== LEA25, Late embryogenesis abundant domain-containing protein / LEA domain-containing protein in Arabidopsis thaliana [Q9SIN3] ==

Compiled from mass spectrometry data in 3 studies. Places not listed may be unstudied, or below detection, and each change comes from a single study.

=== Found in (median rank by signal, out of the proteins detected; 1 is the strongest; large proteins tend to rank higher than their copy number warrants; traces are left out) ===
* seed — rank 26 of 4600 (2 studies, 14 to 39)

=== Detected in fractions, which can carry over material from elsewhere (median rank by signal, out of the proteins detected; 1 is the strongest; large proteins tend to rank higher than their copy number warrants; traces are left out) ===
* seed, polysomes — rank 52 of 5300 (1 study)
* seed, monosomes — rank 120 of 6300 (1 study)

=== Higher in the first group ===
* Cvi-0 vs Col-0, imbibed seeds, monosomal fraction, in seeds of Arabidopsis thaliana accession Cvi-0 vs seeds of Arabidopsis thaliana accession Col-0: 27x (n=3)
* Cvi-0 vs Col-0, imbibed seeds, polysomal fraction, in seeds of Arabidopsis thaliana accession Cvi-0 vs seeds of Arabidopsis thaliana accession Col-0: 26x (n=3)

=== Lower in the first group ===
* 26 h vs 6 h after imbibition, in seeds of Arabidopsis thaliana Col-0: 1.6x (n=3)
* 48 h vs 26 h after imbibition, in seeds of Arabidopsis thaliana Col-0: 7.7x (n=3)
* 72 h vs 48 h after imbibition, in seeds of Arabidopsis thaliana Col-0: 11x (n=3)
* imbibed (48 h) vs after-ripened seeds, monosomal fraction, in seeds of Arabidopsis thaliana accession Col-0: 20x (n=3)
* imbibed (48 h) vs freshly harvested seeds, polysomal fraction, in seeds of Arabidopsis thaliana accession Col-0: 30x (n=3)